**Danio rerio serhl – Serine hydrolase-like protein**

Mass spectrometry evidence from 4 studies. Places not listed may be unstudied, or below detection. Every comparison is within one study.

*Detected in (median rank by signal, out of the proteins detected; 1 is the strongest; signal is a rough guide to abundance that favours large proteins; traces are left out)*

* ventricle  no. 780 of 5000 (1 study)
* PAC2 cells  no. 1200 of 6400 (1 study)
* atrium  no. 1400 of 5300 (1 study)
* liver  no. 1900 of 5200 (1 study)
* sperm  no. 2300 of 4700 (1 study)